# HSP90C (Heat shock protein 90C) in Chlamydomonas reinhardtii [Q66T67]

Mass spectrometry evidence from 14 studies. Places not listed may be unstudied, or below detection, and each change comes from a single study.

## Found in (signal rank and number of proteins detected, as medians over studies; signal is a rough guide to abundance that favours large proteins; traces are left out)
  cultured cells; no. 370 of 1900 (10 studies, middle half 220 to 550)

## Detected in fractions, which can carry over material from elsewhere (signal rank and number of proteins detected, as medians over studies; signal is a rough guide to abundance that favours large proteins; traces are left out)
  cultured cells, membranes; no. 85 of 1800 (1 study)
  cultured cells, mitochondria; no. 150 of 600 (1 study)
  cultured cells, thylakoids; no. 320 of 2200 (1 study)
  cultured cells, thylakoid membranes; no. 370 of 1300 (1 study)

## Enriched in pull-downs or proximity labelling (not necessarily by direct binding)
  VIPP1-TurboID pull-down vs mCherry-TurboID, both after 2 mM H2O2 for 4 h, with added biotin — streptavidin pull-downs of biotinylated proteins from Chlamydomonas reinhardtii UVM4 cells — 2.6× (n=3)